**Gallus gallus Glutamate--cysteine ligase (GCLC)**

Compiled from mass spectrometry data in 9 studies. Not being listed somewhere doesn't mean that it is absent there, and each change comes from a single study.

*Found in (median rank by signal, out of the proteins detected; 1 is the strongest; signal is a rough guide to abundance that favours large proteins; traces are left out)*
- liver | rank 670 of 5300 (1 study)
- DT40 cells | rank 1200 of 5100 (2 studies, 1000 to 1400)
- bursa of Fabricius (Gallus gallus with Reticuloendotheliosis virus) | rank 1400 of 5600 (1 study)
- brain | rank 2400 of 6300 (1 study)
- midbrain | rank 2300 of 5800 (1 study)
- chondrogenic micromass culture | rank 2500 of 5900 (1 study)

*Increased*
- day 15 vs day 1 of chondrogenic culture, in chondrogenic micromass cultures from chicken embryonic limb bud chondroprogenitor cells: 4.1× (n=3)

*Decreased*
- resilient vs susceptible birds, 48 h after H7N1 HPAIV infection, in blood plasma of Ross 308 broiler chickens: 3.6× (n=2)

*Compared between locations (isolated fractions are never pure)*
- migrasomes (collagen) vs cell body, in Gallus gallus embryo cells: 1.5× lower (n=3)
- migrasomes (trypsin) vs cell body, in Gallus gallus embryo cells: 1.7× lower (n=2)